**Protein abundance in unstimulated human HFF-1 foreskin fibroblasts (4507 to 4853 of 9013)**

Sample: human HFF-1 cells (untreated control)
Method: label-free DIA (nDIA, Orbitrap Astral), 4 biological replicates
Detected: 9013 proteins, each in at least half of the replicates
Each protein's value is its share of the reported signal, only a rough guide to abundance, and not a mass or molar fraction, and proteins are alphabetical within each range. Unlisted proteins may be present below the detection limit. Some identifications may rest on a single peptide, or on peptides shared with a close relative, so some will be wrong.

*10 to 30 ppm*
ADH1B, All-trans-retinol dehydrogenase [NAD(+)] ADH1B
ADPRH, ADP-ribosylhydrolase ARH1
AGO3, Protein argonaute-3
AGRN, Agrin
AHCYL2, Adenosylhomocysteinase 3
AIG1, Androgen-induced gene 1 protein
ALG13, UDP-N-acetylglucosamine transferase subunit ALG13
AMDHD2, N-acetylglucosamine-6-phosphate deacetylase
AMIGO2, Amphoterin-induced protein 2
AMPD3, AMP deaminase 3
ANAPC2, Anaphase-promoting complex subunit 2
ANKZF1, tRNA endonuclease ANKZF1
ANTXR2, Anthrax toxin receptor 2
AP4B1, AP-4 complex subunit beta-1
ARFGEF3, Brefeldin A-inhibited guanine nucleotide-exchange protein 3
ARFIP2, Arfaptin-2
ARHGAP28, Rho GTPase-activating protein 28
ARID1B, AT-rich interactive domain-containing protein 1B
ARIH2, E3 ubiquitin-protein ligase ARIH2
ASAP2, Arf-GAP with SH3 domain, ANK repeat and PH domain-containing protein 2
ATP6V0A2, V-type proton ATPase 116 kDa subunit a 2
AUH, Methylglutaconyl-CoA hydratase, mitochondrial
BACC1, BPTF-associated chromatin complex component 1
BACE1, Beta-secretase 1
BAG4, BAG family molecular chaperone regulator 4
BCAR1, Breast cancer anti-estrogen resistance protein 1
BCL7C, B-cell CLL/lymphoma 7 protein family member C
BRD1, Bromodomain-containing protein 1
BUD31, Protein BUD31 homolog
C12orf57, Protein C10
C14orf119, Uncharacterized protein C14orf119
C19orf12, Protein C19orf12
C19orf53, Leydig cell tumor 10 kDa protein homolog
C1orf52, UPF0690 protein C1orf52
C3orf38, Uncharacterized protein C3orf38
CA2, Carbonic anhydrase 2
CALCOCO1, Calcium-binding and coiled-coil domain-containing protein 1
CAMK1D, Calcium/calmodulin-dependent protein kinase type 1D
CAMSAP2, Calmodulin-regulated spectrin-associated protein 2
CARD19, Caspase recruitment domain-containing protein 19
CARMIL2, Capping protein, Arp2/3 and myosin-I linker protein 2
CASTOR1, Cytosolic arginine sensor for mTORC1 subunit 1
CCDC80, Coiled-coil domain-containing protein 80
CCNY, Cyclin-Y
CCNYL1, Cyclin-Y-like protein 1
CDC34, Ubiquitin-conjugating enzyme E2 R1
CDKN2AIPNL, CDKN2AIP N-terminal-like protein
CDKN2C, Cyclin-dependent kinase 4 inhibitor C
CEBPB, CCAAT/enhancer-binding protein beta
CEND1, Cell cycle exit and neuronal differentiation protein 1
CENPB, Major centromere autoantigen B
CEP43, Centrosomal protein 43
CERCAM, Inactive glycosyltransferase 25 family member 3
CETN2, Centrin-2
CHMP2B, Charged multivesicular body protein 2b
CHMP7, Charged multivesicular body protein 7
CHST14, Carbohydrate sulfotransferase 14
CIT, Citron Rho-interacting kinase
CLDND1, Claudin domain-containing protein 1
CLMP, CXADR-like membrane protein
CMTR1, Cap-specific mRNA (nucleoside-2'-O-)-methyltransferase 1
COBLL1, Cordon-bleu protein-like 1
COG8, Conserved oligomeric Golgi complex subunit 8
COMMD9, COMM domain-containing protein 9
COX15, Heme A synthase COX15
COX20, Cytochrome c oxidase assembly protein COX20, mitochondrial
CWC27, Spliceosome-associated protein CWC27 homolog
CYGB, Cytoglobin
CYP1B1, Cytochrome P450 1B1
CYP27A1, Sterol 26-hydroxylase, mitochondrial
DAB2IP, Disabled homolog 2-interacting protein
DCAF1, DDB1- and CUL4-associated factor 1
DCP1B, mRNA-decapping enzyme 1B
DDI2, Protein DDI1 homolog 2
DENND2B, DENN domain-containing protein 2B
DENND4C, DENN domain-containing protein 4C
DHRS7B, Dehydrogenase/reductase SDR family member 7B
DHX16, Pre-mRNA-splicing factor ATP-dependent RNA helicase DHX16
DIS3L2, DIS3-like exonuclease 2
DNAH8, Dynein axonemal heavy chain 8
DNAJC1, DnaJ homolog subfamily C member 1
DVL1, Segment polarity protein dishevelled homolog DVL-1
EIF5A2, Eukaryotic translation initiation factor 5A-2
ELMO1, Engulfment and cell motility protein 1
ELP6, Elongator complex protein 6
EPM2AIP1, EPM2A-interacting protein 1
ERBB2, Receptor tyrosine-protein kinase erbB-2
ERCC6, DNA excision repair protein ERCC-6
F13A1, Coagulation factor XIII A chain
FAM120B, Constitutive coactivator of peroxisome proliferator-activated receptor gamma
FAM168A, Protein FAM168A
FAM177A1, Protein FAM177A1
FAM241A, Uncharacterized protein FAM241A
FBXL8, F-box/LRR-repeat protein 8
FBXO30, F-box only protein 30
FGF2, Fibroblast growth factor 2
FSD1, Fibronectin type III and SPRY domain-containing protein 1
FZD2, Frizzled-2
GABPA, GA-binding protein alpha chain
GATAD2A, Transcriptional repressor p66-alpha
GDAP1, Ganglioside-induced differentiation-associated protein 1
GGPS1, Geranylgeranyl pyrophosphate synthase
GGT7, Glutathione hydrolase 7
GOLGA1, Golgin subfamily A member 1
GPBP1L1, Vasculin-like protein 1
GPSM1, G-protein-signaling modulator 1
GTF2E2, Transcription initiation factor IIE subunit beta
GTF3C1, General transcription factor 3C polypeptide 1
GULP1, PTB domain-containing engulfment adapter protein 1
HPS6, BLOC-2 complex member HPS6
HSD17B7, 3-keto-steroid reductase/17-beta-hydroxysteroid dehydrogenase 7
HSPA6, Heat shock 70 kDa protein 6
HYCC1, Hyccin
IBA57, Iron-sulfur cluster assembly factor IBA57, mitochondrial
IFRD2, Interferon-related developmental regulator 2
IGSF8, Immunoglobulin superfamily member 8
INPP4B, Inositol polyphosphate 4-phosphatase type II
INPP5A, Inositol polyphosphate-5-phosphatase A
INTS12, Integrator complex subunit 12
IQGAP3, Ras GTPase-activating-like protein IQGAP3
IQSEC2, IQ motif and SEC7 domain-containing protein 2
ISCA2, Iron-sulfur cluster assembly 2 homolog, mitochondrial
ITSN2, Intersectin-2
KATNA1, Katanin p60 ATPase-containing subunit A1
KIF3A, Kinesin-like protein KIF3A
KLF4, Krueppel-like factor 4
KNTC1, Kinetochore-associated protein 1
KRI1, Protein KRI1 homolog
LAMA2, Laminin subunit alpha-2
LARP7, La-related protein 7
LAYN, Layilin
LDAF1, Lipid droplet assembly factor 1
LEPR, Leptin receptor
LIAS, Lipoyl synthase, mitochondrial
LIMD1, LIM domain-containing protein 1
LOX, Protein-lysine 6-oxidase
LPGAT1, Acyl-CoA:lysophosphatidylglycerol acyltransferase 1
LRCH1, Leucine-rich repeat and calponin homology domain-containing protein 1
LRCH3, DISP complex protein LRCH3
LRCH4, Leucine-rich repeat and calponin homology domain-containing protein 4
LRP10, Low-density lipoprotein receptor-related protein 10
LRRC15, Leucine-rich repeat-containing protein 15
LSM14B, Protein LSM14 homolog B
LTN1, E3 ubiquitin-protein ligase listerin
LYRM4, LYR motif-containing protein 4
LYSMD2, LysM and putative peptidoglycan-binding domain-containing protein 2
MAEA, E3 ubiquitin-protein transferase MAEA
MAGOH, Protein mago nashi homolog
MAN1A1, Mannosyl-oligosaccharide 1,2-alpha-mannosidase IA
MAP3K7, Mitogen-activated protein kinase kinase kinase 7
MASP1, Mannan-binding lectin serine protease 1
MBNL2, Muscleblind-like protein 2
MDN1, Midasin
ME3, NADP-dependent malic enzyme, mitochondrial
MED12, Mediator of RNA polymerase II transcription subunit 12
MED23, Mediator of RNA polymerase II transcription subunit 23
MEF2D, Myocyte-specific enhancer factor 2D
METTL5, rRNA N(6)-adenosine-methyltransferase METTL5
MFAP1, Microfibrillar-associated protein 1
MIA2, Melanoma inhibitory activity protein 2
MICOS13, MICOS complex subunit MIC13
MICU2, Calcium uptake protein 2, mitochondrial
MINDY3, Ubiquitin carboxyl-terminal hydrolase MINDY-3
MINK1, Misshapen-like kinase 1
MIOS, GATOR2 complex protein MIOS
MORC2, ATPase MORC2
MRPL30, Large ribosomal subunit protein uL30m
MRPL51, Large ribosomal subunit protein mL51
MRPS12, Small ribosomal subunit protein uS12m
MRPS33, Small ribosomal subunit protein mS33
MRTFB, Myocardin-related transcription factor B
MSMO1, Methylsterol monooxygenase 1
MT-ATP8, ATP synthase F(0) complex subunit 8
MT-ND5, NADH-ubiquinone oxidoreductase chain 5
MTG1, Mitochondrial ribosome-associated GTPase 1
MYL4, Myosin light chain 4
MYPN, Myopalladin
NAA16, N-alpha-acetyltransferase 16, NatA auxiliary subunit
NAP1L5, Nucleosome assembly protein 1-like 5
NCOR2, Nuclear receptor corepressor 2
NLE1, Notchless protein homolog 1
NMNAT1, Nicotinamide/nicotinic acid mononucleotide adenylyltransferase 1
NOL9, Polynucleotide 5'-hydroxyl-kinase NOL9
NOP53, Ribosome biogenesis protein NOP53
NSMCE3, Non-structural maintenance of chromosomes element 3 homolog
NSUN4, 5-cytosine rRNA methyltransferase NSUN4
NT5C3A, Cytosolic 5'-nucleotidase 3A
NUDT1, Oxidized purine nucleoside triphosphate hydrolase
NUDT8, Mitochondrial coenzyme A diphosphatase NUDT8
NUP58, Nucleoporin p58/p45
ORC4, Origin recognition complex subunit 4
OSBPL2, Oxysterol-binding protein-related protein 2
OTUD4, OTU domain-containing protein 4
P3H2, Prolyl 3-hydroxylase 2
PALM, Paralemmin-1
PCYOX1L, Prenylcysteine oxidase 1-like
PDRG1, p53 and DNA damage-regulated protein 1
PEX16, Peroxisomal membrane protein PEX16
PEX5, Peroxisomal targeting signal 1 receptor
PHC3, Polyhomeotic-like protein 3
PHF2, Lysine-specific demethylase PHF2
PKP4, Plakophilin-4
PNMA2, Paraneoplastic antigen Ma2
PNO1, RNA-binding protein PNO1
POLR1G, DNA-directed RNA polymerase I subunit RPA34
POLR2M, DNA-directed RNA polymerase II subunit GRINL1A
POMP, Proteasome maturation protein
PPP1R3D, Protein phosphatase 1 regulatory subunit 3D
PPP2R1B, Serine/threonine-protein phosphatase 2A 65 kDa regulatory subunit A beta isoform
PPP2R3A, Serine/threonine-protein phosphatase 2A regulatory subunit B'' subunit alpha
PRKAA2, 5'-AMP-activated protein kinase catalytic subunit alpha-2
PRRC2B, Protein PRRC2B
PTER, N-acetyltaurine hydrolase
PTGES, Prostaglandin E synthase
PTGFRN, Prostaglandin F2 receptor negative regulator
PTPRA, Receptor-type tyrosine-protein phosphatase alpha
PTPRS, Receptor-type tyrosine-protein phosphatase S
PTS, 6-pyruvoyl tetrahydrobiopterin synthase
PUM2, Pumilio homolog 2
PXMP4, Peroxisomal membrane protein 4
QRICH1, Transcriptional regulator QRICH1
RAB27B, Ras-related protein Rab-27B
RAC3, Ras-related C3 botulinum toxin substrate 3
RANBP6, Ran-binding protein 6
RANBP9, Ran-binding protein 9
RASA2, Ras GTPase-activating protein 2
RASSF2, Ras association domain-containing protein 2
RCOR1, REST corepressor 1
RDH13, Retinol dehydrogenase 13
RECK, Reversion-inducing cysteine-rich protein with Kazal motifs
RFC1, Replication factor C subunit 1
RHBDD1, Rhomboid-related protein 4
RIMOC1, RAB7A-interacting MON1-CCZ1 complex subunit 1
RIPK2, Receptor-interacting serine/threonine-protein kinase 2
RMC1, Regulator of MON1-CCZ1 complex
RNASET2, Ribonuclease T2
RND3, Rho-related GTP-binding protein RhoE
RNF123, E3 ubiquitin-protein ligase RNF123
RNF14, E3 ubiquitin-protein ligase RNF14
RNF2, E3 ubiquitin-protein ligase RING2
RPF1, Ribosome production factor 1
RPP40, Ribonuclease P protein subunit p40
RPRD1A, Regulation of nuclear pre-mRNA domain-containing protein 1A
RPRD2, Regulation of nuclear pre-mRNA domain-containing protein 2
RPS6KA4, Ribosomal protein S6 kinase alpha-4
RRAGC, Ras-related GTP-binding protein C
RUFY3, Protein RUFY3
RUSF1, RUS family member 1
RXRA, Retinoic acid receptor RXR-alpha
SARM1, NAD(+) hydrolase SARM1
SASH1, SAM and SH3 domain-containing protein 1
SBF1, Myotubularin-related protein 5
SBNO2, Protein strawberry notch homolog 2
SCAF11, Protein SCAF11
SERPINB9, Serpin B9
SFN, 14-3-3 protein sigma
SFRP1, Secreted frizzled-related protein 1
SH3PXD2A, SH3 and PX domain-containing protein 2A
SHARPIN, Sharpin
SIN3A, Paired amphipathic helix protein Sin3a
SLC17A5, Sialin
SLC25A4, ADP/ATP translocase 1
SLC35B4, Nucleotide sugar transporter SLC35B4
SLC4A1AP, Kanadaptin
SLC9A2, Sodium/hydrogen exchanger 2
SLFN11, Schlafen family member 11
SLU7, Pre-mRNA-splicing factor SLU7
SMG1, Serine/threonine-protein kinase SMG1
SMG8, Nonsense-mediated mRNA decay factor SMG8
SMYD3, Histone-lysine N-methyltransferase SMYD3
SPTY2D1, Protein SPT2 homolog
SSBP3, Single-stranded DNA-binding protein 3
STEAP1, STEAP1 protein
STEEP1, STING ER exit protein
STK4, Serine/threonine-protein kinase 4
STX18, Syntaxin-18
SUGP1, SURP and G-patch domain-containing protein 1
SUMO3, Small ubiquitin-related modifier 3
SV2A, Synaptic vesicle glycoprotein 2A
SVEP1, Sushi, von Willebrand factor type A, EGF and pentraxin domain-containing protein 1
SYNM, Synemin
TACC2, Transforming acidic coiled-coil-containing protein 2
TARS2, Threonine--tRNA ligase, mitochondrial
TASOR, Protein TASOR
TBC1D1, TBC1 domain family member 1
TBCEL, Tubulin-specific chaperone cofactor E-like protein
TCF12, Transcription factor 12
TCF25, Ribosome quality control complex subunit TCF25
TEX264, Testis-expressed protein 264
TGFBRAP1, Transforming growth factor-beta receptor-associated protein 1
THADA, tRNA (32-2'-O)-methyltransferase regulator THADA
THAP11, THAP domain-containing protein 11
THNSL1, Threonine synthase-like 1
TIMM10, Mitochondrial import inner membrane translocase subunit Tim10
TIMM22, Mitochondrial import inner membrane translocase subunit Tim22
TIMMDC1, Complex I assembly factor TIMMDC1, mitochondrial
TIMP2, Metalloproteinase inhibitor 2
TJAP1, Tight junction-associated protein 1
TLE5, TLE family member 5
TMBIM1, Protein lifeguard 3
TMEM209, Transmembrane protein 209
TMEM63A, Mechanosensitive cation channel TMEM63A
TOE1, Target of EGR1 protein 1
TPD52L1, Tumor protein D53
TPST1, Protein-tyrosine sulfotransferase 1
TRAPPC11, Trafficking protein particle complex subunit 11
TRAPPC6B, Trafficking protein particle complex subunit 6B
TRHDE, Thyrotropin-releasing hormone-degrading ectoenzyme
TRIM47, E3 ubiquitin-protein ligase TRIM47
TRIM59, Tripartite motif-containing protein 59
TRMT1, tRNA (guanine(26)-N(2))-dimethyltransferase
TRRAP, Transformation/transcription domain-associated protein
TSC1, Hamartin
TSR3, 18S rRNA aminocarboxypropyltransferase
TTC19, Tetratricopeptide repeat protein 19, mitochondrial
TUT7, Terminal uridylyltransferase 7
TXLNG, Gamma-taxilin
UBA7, Ubiquitin-like modifier-activating enzyme 7
UBAC1, Ubiquitin-associated domain-containing protein 1
UBASH3B, Ubiquitin-associated and SH3 domain-containing protein B
UBIAD1, UbiA prenyltransferase domain-containing protein 1
UBR5, E3 ubiquitin-protein ligase UBR5
UEVLD, Ubiquitin-conjugating enzyme E2 variant 3
UPP1, Uridine phosphorylase 1
UPRT, Uracil phosphoribosyltransferase homolog
UQCC1, Ubiquinol-cytochrome c reductase complex assembly factor 1
URB2, Unhealthy ribosome biogenesis protein 2 homolog
URI1, Unconventional prefoldin RPB5 interactor 1
VPS50, Syndetin
WARS2, Tryptophan--tRNA ligase, mitochondrial
WDR37, WD repeat-containing protein 37
WDR47, WD repeat-containing protein 47
WDR91, WD repeat-containing protein 91
WIPI1, WD repeat domain phosphoinositide-interacting protein 1
XAF1, XIAP-associated factor 1
XIAP, E3 ubiquitin-protein ligase XIAP
XPO4, Exportin-4
XRCC4, DNA repair protein XRCC4
XXYLT1, Xyloside xylosyltransferase 1
YIPF3, Protein YIPF3
ZC3HC1, Zinc finger C3HC-type protein 1
ZDHHC13, Palmitoyltransferase ZDHHC13
ZDHHC5, Palmitoyltransferase ZDHHC5
ZFYVE16, Zinc finger FYVE domain-containing protein 16
ZMAT2, Zinc finger matrin-type protein 2
ZNF512, Zinc finger protein 512
ZNF622, Cytoplasmic 60S subunit biogenesis factor ZNF622